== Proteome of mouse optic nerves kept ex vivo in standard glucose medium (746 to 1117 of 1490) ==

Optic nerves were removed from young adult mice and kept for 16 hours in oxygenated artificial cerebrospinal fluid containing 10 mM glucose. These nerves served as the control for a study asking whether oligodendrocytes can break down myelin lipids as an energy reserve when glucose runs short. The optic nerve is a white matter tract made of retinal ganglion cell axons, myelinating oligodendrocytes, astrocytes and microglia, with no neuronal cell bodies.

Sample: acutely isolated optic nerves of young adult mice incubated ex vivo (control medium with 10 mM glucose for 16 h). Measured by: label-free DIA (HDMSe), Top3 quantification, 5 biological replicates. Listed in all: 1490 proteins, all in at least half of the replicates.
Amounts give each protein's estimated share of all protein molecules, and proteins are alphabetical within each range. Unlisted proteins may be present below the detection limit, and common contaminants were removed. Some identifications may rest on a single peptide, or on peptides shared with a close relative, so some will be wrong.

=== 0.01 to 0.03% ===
Abhd12 (Lysophosphatidylserine lipase ABHD12); Abhd14b (Putative protein-lysine deacylase ABHD14B); Ablim2 (Actin-binding LIM protein 2); Acaa1a (3-ketoacyl-CoA thiolase A, peroxisomal); Acadvl (Very long-chain specific acyl-CoA dehydrogenase, mitochondrial); Acot1 (Acyl-coenzyme A thioesterase 1); Acot13 (Acyl-coenzyme A thioesterase 13); Acot2 (Acyl-coenzyme A thioesterase 2, mitochondrial); Acp1 (Low molecular weight phosphotyrosine protein phosphatase); Actr10 (Actin-related protein 10); Adam22 (Disintegrin and metalloproteinase domain-containing protein 22).
Adsl (Adenylosuccinate lyase); Agpat4 (1-acyl-sn-glycerol-3-phosphate acyltransferase delta); Ahsa1 (Activator of 90 kDa heat shock protein ATPase homolog 1); Akap13 (A-kinase anchor protein 13); Akr7a2 (Aflatoxin B1 aldehyde reductase member 2); Alcam (CD166 antigen); Aldh3a2 (Aldehyde dehydrogenase family 3 member A2); Alg2 (Alpha-1,3/1,6-mannosyltransferase ALG2); Anp32a (Acidic leucine-rich nuclear phosphoprotein 32 family member A); Anp32b (Acidic leucine-rich nuclear phosphoprotein 32 family member B); Anpep (Aminopeptidase N).
Anxa4 (Annexin A4); Ap2s1 (AP-2 complex subunit sigma); Apoe (Apolipoprotein E); App (Amyloid-beta precursor protein); Arl6ip5 (PRA1 family protein 3); Arl8a (ADP-ribosylation factor-like protein 8A); Arpc1a (Actin-related protein 2/3 complex subunit 1A); Arpc3 (Actin-related protein 2/3 complex subunit 3); Arpc5 (Actin-related protein 2/3 complex subunit 5); Atl1 (Atlastin-1); Atp2a3 (Sarcoplasmic/endoplasmic reticulum calcium ATPase 3).
Atp2b1 (Plasma membrane calcium-transporting ATPase 1); Atp2b4 (Plasma membrane calcium-transporting ATPase 4); Atp6v1d (V-type proton ATPase subunit D); Atp6v1f (V-type proton ATPase subunit F); Atp6v1g1 (V-type proton ATPase subunit G 1); Atxn10 (Ataxin-10); Bcap31 (B-cell receptor-associated protein 31); Blvrb (Flavin reductase (NADPH)); Brox (BRO1 domain-containing protein BROX); Cadm2 (Cell adhesion molecule 2); Cadps (Calcium-dependent secretion activator 1).
Calu (Calumenin); Cap2 (Adenylyl cyclase-associated protein 2); Capg (Macrophage-capping protein); Capn5 (Calpain-5); Capza1 (F-actin-capping protein subunit alpha-1); Cat (Catalase); Ccdc183 (Coiled-coil domain-containing protein 183); Cd38 (ADP-ribosyl cyclase/cyclic ADP-ribose hydrolase 1); Cenpe (Centromere-associated protein E); Cep128 (Centrosomal protein of 128 kDa); Cep290 (Centrosomal protein of 290 kDa).
Chmp4b (Charged multivesicular body protein 4b); Clasp2 (CLIP-associating protein 2); Clta (Clathrin light chain A); Cltb (Clathrin light chain B); Cntnap1 (Contactin-associated protein 1); Cntnap2 (Contactin-associated protein-like 2); Cntrl (Centriolin); Comt (Catechol O-methyltransferase); Cops3 (COP9 signalosome complex subunit 3); Cops4 (COP9 signalosome complex subunit 4); Cpne3 (Copine-3).
Crk (Adapter molecule crk); Cryz (Quinone oxidoreductase); Csnk2a1 (Casein kinase II subunit alpha); Ctnnd1 (Catenin delta-1); Ctr9 (RNA polymerase-associated protein CTR9 homolog); Cyp4f3 (Cytochrome P450 4F3); Daam2 (Disheveled-associated activator of morphogenesis 2); Dad1 (Dolichyl-diphosphooligosaccharide--protein glycosyltransferase subunit DAD1); Dclk1 (Serine/threonine-protein kinase DCLK1); Dcps (m7GpppX diphosphatase); Dctn3 (Dynactin subunit 3).
Ddx1 (ATP-dependent RNA helicase DDX1); Decr1 (2,4-dienoyl-CoA reductase [(3E)-enoyl-CoA-producing], mitochondrial); Dhrs1 (Dehydrogenase/reductase SDR family member 1); Diras2 (GTP-binding protein Di-Ras2); Dlg1 (Disks large homolog 1); Dnah17 (Dynein axonemal heavy chain 17); Dnaja2 (DnaJ homolog subfamily A member 2); Dnm2 (Dynamin-2); Dnpep (Aspartyl aminopeptidase); Dync1li1 (Cytoplasmic dynein 1 light intermediate chain 1); Eci1 (Enoyl-CoA delta isomerase 1, mitochondrial).
Ehd2 (EH domain-containing protein 2); Eif2s1 (Eukaryotic translation initiation factor 2 subunit 1); Eml1 (Echinoderm microtubule-associated protein-like 1); Eml2 (Echinoderm microtubule-associated protein-like 2); Eno3 (Beta-enolase); Enpp1 (Ectonucleotide pyrophosphatase/phosphodiesterase family member 1); Erlin2 (Erlin-2); Erp29 (Endoplasmic reticulum resident protein 29); Etfb (Electron transfer flavoprotein subunit beta); Fabp7 (Fatty acid-binding protein, brain); Fis1 (Mitochondrial fission 1 protein).
Flnb (Filamin-B); Fn3krp (Ketosamine-3-kinase); Fnta (Protein farnesyltransferase/geranylgeranyltransferase type-1 subunit alpha); Gamt (Guanidinoacetate N-methyltransferase); Gap43 (Neuromodulin); Gars1 (Glycine--tRNA ligase); Gart (Trifunctional purine biosynthetic protein adenosine-3); Gatm (Glycine amidinotransferase, mitochondrial); Get3 (ATPase GET3); Gjc3 (Gap junction gamma-3 protein); Gls (Glutaminase kidney isoform, mitochondrial).
Gnpda2 (Glucosamine-6-phosphate deaminase 2); Gpr37 (Prosaposin receptor GPR37); Gps1 (COP9 signalosome complex subunit 1); Grb2 (Growth factor receptor-bound protein 2); Grhpr (Glyoxylate reductase/hydroxypyruvate reductase); Gsr (Glutathione reductase, mitochondrial); Gsta4 (Glutathione S-transferase A4); Gstm2 (Glutathione S-transferase Mu 2); Gsto1 (Glutathione S-transferase omega-1); Gstz1 (Maleylacetoacetate isomerase); H1-5 (Histone H1.5).
Hagh (Hydroxyacylglutathione hydrolase, mitochondrial); Hars1 (Histidine--tRNA ligase, cytoplasmic); Hbb-y (Hemoglobin subunit epsilon-Y2); Helz2 (3'-5' exoribonuclease HELZ2); Hmox2 (Heme oxygenase 2); Hnrnpc (Heterogeneous nuclear ribonucleoproteins C1/C2); Hnrnpf (Heterogeneous nuclear ribonucleoprotein F); Hnrnph1 (Heterogeneous nuclear ribonucleoprotein H); Hnrnpm (Heterogeneous nuclear ribonucleoprotein M); Hpca (Neuron-specific calcium-binding protein hippocalcin); Hspa1b (Heat shock 70 kDa protein 1B).
Hsph1 (Heat shock protein 105 kDa); Hyou1 (Hypoxia up-regulated protein 1); Iars2 (Isoleucine--tRNA ligase, mitochondrial); Idi1 (Isopentenyl-diphosphate Delta-isomerase 1); Ifit3 (Interferon-induced protein with tetratricopeptide repeats 3); Ifitm3 (Interferon-induced transmembrane protein 3); Inpp1 (Inositol polyphosphate 1-phosphatase); Itgb1 (Integrin beta-1); Ivd (Isovaleryl-CoA dehydrogenase, mitochondrial); Katnal2 (Katanin p60 ATPase-containing subunit A-like 2); Kcnab2 (Voltage-gated potassium channel subunit beta-2).
Kdm3b (Lysine-specific demethylase 3B); Kif3b (Kinesin-like protein KIF3B); Kif3c (Kinesin-like protein KIF3C); Kif5b (Kinesin-1 heavy chain); Klc1 (Kinesin light chain 1); Krt18 (Keratin, type I cytoskeletal 18); Krt19 (Keratin, type I cytoskeletal 19); Lancl1 (Glutathione S-transferase LANCL1); Lasp1 (LIM and SH3 domain protein 1); Lgi3 (Leucine-rich repeat LGI family member 3); Lin7c (Protein lin-7 homolog C).
Lmnb2 (Lamin-B2); Lpar1 (Lysophosphatidic acid receptor 1); Lta4h (Leukotriene A-4 hydrolase); Map3k15 (Mitogen-activated protein kinase kinase kinase 15); Map6d1 (MAP6 domain-containing protein 1); Marcksl1 (MARCKS-related protein); Mast4 (Microtubule-associated serine/threonine-protein kinase 4); Mat2a (S-adenosylmethionine synthase isoform type-2); Mgll (Monoglyceride lipase); Mlc1 (Membrane protein MLC1); Morc2a (ATPase MORC2A).
Mtch2 (Mitochondrial carrier homolog 2); Mthfd1 (C-1-tetrahydrofolate synthase, cytoplasmic); Mvp (Major vault protein); Myadm (Myeloid-associated differentiation marker); Myh10 (Myosin-10); Myo1g (Unconventional myosin-Ig); Naca (Nascent polypeptide-associated complex subunit alpha, muscle-specific form); Nampt (Nicotinamide phosphoribosyltransferase); Nap1l1 (Nucleosome assembly protein 1-like 1); Nap1l4 (Nucleosome assembly protein 1-like 4); Napg (Gamma-soluble NSF attachment protein).
Nars1 (Asparagine--tRNA ligase, cytoplasmic); Naxd (ATP-dependent (S)-NAD(P)H-hydrate dehydratase); Naxe (NAD(P)H-hydrate epimerase); Ncl (Nucleolin); Ncs1 (Neuronal calcium sensor 1); Ndufa5 (NADH dehydrogenase [ubiquinone] 1 alpha subcomplex subunit 5); Ndufa8 (NADH dehydrogenase [ubiquinone] 1 alpha subcomplex subunit 8); Ndufa9 (NADH dehydrogenase [ubiquinone] 1 alpha subcomplex subunit 9, mitochondrial); Ndufb10 (NADH dehydrogenase [ubiquinone] 1 beta subcomplex subunit 10); Ndufb4 (NADH dehydrogenase [ubiquinone] 1 beta subcomplex subunit 4); Ndufb6 (NADH dehydrogenase [ubiquinone] 1 beta subcomplex subunit 6).
Ndufs3 (NADH dehydrogenase [ubiquinone] iron-sulfur protein 3, mitochondrial); Ndufs4 (NADH dehydrogenase [ubiquinone] iron-sulfur protein 4, mitochondrial); Ndufs7 (NADH dehydrogenase [ubiquinone] iron-sulfur protein 7, mitochondrial); Ndufs8 (NADH dehydrogenase [ubiquinone] iron-sulfur protein 8, mitochondrial); Ndufv2 (NADH dehydrogenase [ubiquinone] flavoprotein 2, mitochondrial); Nipsnap1 (Protein NipSnap homolog 1); Nktr (NK-tumor recognition protein); Nnt (NAD(P) transhydrogenase, mitochondrial); Nphp3 (Nephrocystin-3); Npm1 (Nucleophosmin); Nsfl1c (NSFL1 cofactor p47).
Nt5c (5'(3')-deoxyribonucleotidase, cytosolic type); Nudc (Nuclear migration protein nudC); Nudt3 (Diphosphoinositol polyphosphate phosphohydrolase 1); Nudt4 (Diphosphoinositol polyphosphate phosphohydrolase 2); Ogn (Mimecan); Oxsr1 (Serine/threonine-protein kinase OSR1); Pa2g4 (Proliferation-associated protein 2G4); Pafah1b3 (Platelet-activating factor acetylhydrolase IB subunit alpha1); Pals2 (Protein PALS2); Pdcd6 (Programmed cell death protein 6); Pdia6 (Protein disulfide-isomerase A6).
Pdxp (Chronophin); Pgls (6-phosphogluconolactonase); Pgm2l1 (Glucose 1,6-bisphosphate synthase); Pgp (Glycerol-3-phosphate phosphatase); Pip4k2c (Phosphatidylinositol 5-phosphate 4-kinase type-2 gamma); Plcd1 (1-phosphatidylinositol 4,5-bisphosphate phosphodiesterase delta-1); Plcl1 (Inactive phospholipase C-like protein 1); Plpbp (Pyridoxal phosphate homeostasis protein); Pls1 (Plastin-1); Por (NADPH--cytochrome P450 reductase); Ppfia3 (Liprin-alpha-3).
Ppid (Peptidyl-prolyl cis-trans isomerase D); Ppme1 (Protein phosphatase methylesterase 1); Ppp1ca (Serine/threonine-protein phosphatase PP1-alpha catalytic subunit); Ppp1cc (Serine/threonine-protein phosphatase PP1-gamma catalytic subunit); Ppp4c (Serine/threonine-protein phosphatase 4 catalytic subunit); Praf2 (PRA1 family protein 2); Prkacb (cAMP-dependent protein kinase catalytic subunit beta); Prkar1a (cAMP-dependent protein kinase type I-alpha regulatory subunit); Prkar2a (cAMP-dependent protein kinase type II-alpha regulatory subunit); Prkcsh (Glucosidase 2 subunit beta); Prxl2a (Peroxiredoxin-like 2A).
Psma3 (Proteasome subunit alpha type-3); Psma4 (Proteasome subunit alpha type-4); Psmb5 (Proteasome subunit beta type-5); Psmb6 (Proteasome subunit beta type-6); Psmc2 (26S proteasome regulatory subunit 7); Psmc3 (26S proteasome regulatory subunit 6A); Psmc5 (26S proteasome regulatory subunit 8); Psmc6 (26S proteasome regulatory subunit 10B); Psmd13 (26S proteasome non-ATPase regulatory subunit 13); Psmd5 (26S proteasome non-ATPase regulatory subunit 5); Psme1 (Proteasome activator complex subunit 1).
Ptgds (Prostaglandin-H2 D-isomerase); Ptms (Parathymosin); Ptpn11 (Tyrosine-protein phosphatase non-receptor type 11); Ptprz1 (Receptor-type tyrosine-protein phosphatase zeta); Purb (Transcriptional regulator protein Pur-beta); Pygm (Glycogen phosphorylase, muscle form); Q91V76 (Ester hydrolase C11orf54 homolog); Qki (KH domain-containing RNA-binding protein QKI); Rab18 (Ras-related protein Rab-18); Rab21 (Ras-related protein Rab-21); Rab31 (Ras-related protein Rab-31).
Rab35 (Ras-related protein Rab-35); Rad23b (UV excision repair protein RAD23 homolog B); Rap2a (Ras-related protein Rap-2a); Rfx2 (DNA-binding protein RFX2); Rhoc (Rho-related GTP-binding protein RhoC); Rpl11 (Large ribosomal subunit protein uL5); Rpl12 (Large ribosomal subunit protein uL11); Rpl13 (Large ribosomal subunit protein eL13); Rpl14 (Large ribosomal subunit protein eL14); Rpl3 (Large ribosomal subunit protein uL3); Rpl30 (Large ribosomal subunit protein eL30).
Rpl4 (Large ribosomal subunit protein uL4); Rpl6 (Large ribosomal subunit protein eL6); Rpl9 (Large ribosomal subunit protein uL6); Rpn2 (Dolichyl-diphosphooligosaccharide--protein glycosyltransferase subunit 2); Rps11 (Small ribosomal subunit protein uS17); Rps14 (Small ribosomal subunit protein uS11); Rps15 (Small ribosomal subunit protein uS19); Rps15a (Small ribosomal subunit protein uS8); Rps17 (Small ribosomal subunit protein eS17); Rps24 (Small ribosomal subunit protein eS24); Rps27 (Small ribosomal subunit protein eS27).
Rps4x (Small ribosomal subunit protein eS4); Rps6 (Small ribosomal subunit protein eS6); Rps7 (Small ribosomal subunit protein eS7); Rps8 (Small ribosomal subunit protein eS8); Rsu1 (Ras suppressor protein 1); Rtcb (RNA-splicing ligase RtcB homolog); Ruvbl2 (RuvB-like 2); S100a10 (Protein S100-A10); S100a13 (Protein S100-A13); S100a16 (Protein S100-A16); Sacm1l (Phosphatidylinositol-3-phosphatase SAC1).
Sar1a (Small COPII coat GTPase SAR1A); Scamp1 (Secretory carrier-associated membrane protein 1); Sdhb (Succinate dehydrogenase [ubiquinone] iron-sulfur subunit, mitochondrial); Selenbp1 (Methanethiol oxidase); Septin11 (Septin-11); Septin5 (Septin-5); Septin9 (Septin-9); Serpinb6 (Serpin B6); Set (Protein SET); Setd7 (Histone-lysine N-methyltransferase SETD7); Sfpq (Splicing factor, proline- and glutamine-rich).
Sh3bgrl2 (SH3 domain-binding glutamic acid-rich-like protein 2); Slc1a6 (Excitatory amino acid transporter 4); Slc44a2 (Choline transporter-like protein 2); Slc6a1 (Sodium- and chloride-dependent GABA transporter 1); Slc6a11 (Sodium- and chloride-dependent GABA transporter 3); Smc3 (Structural maintenance of chromosomes protein 3); Snca (Alpha-synuclein); Snrpd1 (Small nuclear ribonucleoprotein Sm D1); Snrpd3 (Small nuclear ribonucleoprotein Sm D3); Sorbs1 (Sorbin and SH3 domain-containing protein 1); Spr (Sepiapterin reductase).
Sptb (Spectrin beta chain, erythrocytic); Srm (Spermidine synthase); Stk39 (STE20/SPS1-related proline-alanine-rich protein kinase); Stoml2 (Stomatin-like protein 2, mitochondrial); Strap (Serine-threonine kinase receptor-associated protein); Stxbp3 (Syntaxin-binding protein 3); Suclg1 (Succinate--CoA ligase [ADP/GDP-forming] subunit alpha, mitochondrial); Sugt1 (Protein SGT1 homolog); Tagln (Transgelin); Tardbp (TAR DNA-binding protein 43); Tecr (Very-long-chain enoyl-CoA reductase).
Tgm2 (Protein-glutamine gamma-glutamyltransferase 2); Tmed9 (Transmembrane emp24 domain-containing protein 9); Tmem33 (Transmembrane protein 33); Tollip (Toll-interacting protein); Tomm70 (Mitochondrial import receptor subunit TOM70); Tpd52 (Tumor protein D52); Trap1 (Heat shock protein 75 kDa, mitochondrial); Tsn (Translin); Tufm (Elongation factor Tu, mitochondrial); Twf1 (Twinfilin-1); Txnl1 (Thioredoxin-like protein 1).
Txnrd1 (Thioredoxin reductase 1, cytoplasmic); Ube2d1 (Ubiquitin-conjugating enzyme E2 D1); Ube2m (NEDD8-conjugating enzyme Ubc12); Ubqln1 (Ubiquilin-1); Ubqln2 (Ubiquilin-2); Uchl3 (Ubiquitin carboxyl-terminal hydrolase isozyme L3); Uqcr10 (Cytochrome b-c1 complex subunit 9); Uqcrb (Cytochrome b-c1 complex subunit 7); Vwa5a (von Willebrand factor A domain-containing protein 5A); Xpnpep1 (Xaa-Pro aminopeptidase 1); Xpo1 (Exportin-1).
Yars1 (Tyrosine--tRNA ligase, cytoplasmic).

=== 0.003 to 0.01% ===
Aldh5a1 (Succinate-semialdehyde dehydrogenase, mitochondrial); Cav2 (Caveolin-2); Chchd3 (MICOS complex subunit Mic19); Col12a1 (Collagen alpha-1(XII) chain); Cops5 (COP9 signalosome complex subunit 5); Ctbp1 (C-terminal-binding protein 1); Dctn4 (Dynactin subunit 4); Ddx17 (Probable ATP-dependent RNA helicase DDX17); Fgf1 (Fibroblast growth factor 1); Flot1 (Flotillin-1); Gbp2 (Guanylate-binding protein 2).
Glrx3 (Glutaredoxin-3); Hint3 (Adenosine 5'-monophosphoramidase HINT3); Kif17 (Kinesin-like protein KIF17); Kpna3 (Importin subunit alpha-4); Mapk15 (Mitogen-activated protein kinase 15); Mgst1 (Microsomal glutathione S-transferase 1); Mpi (Mannose-6-phosphate isomerase); Myo6 (Unconventional myosin-VI); Ndufa7 (NADH dehydrogenase [ubiquinone] 1 alpha subcomplex subunit 7); Ndufb9 (NADH dehydrogenase [ubiquinone] 1 beta subcomplex subunit 9); Nipsnap2 (Protein NipSnap homolog 2).
Prph (Peripherin); Psma1 (Proteasome subunit alpha type-1); Rps23 (Small ribosomal subunit protein uS12); Rras (Ras-related protein R-Ras); Stx4 (Syntaxin-4); Syncrip (Heterogeneous nuclear ribonucleoprotein Q); Tpm2 (Tropomyosin beta chain); Vps29 (Vacuolar protein sorting-associated protein 29).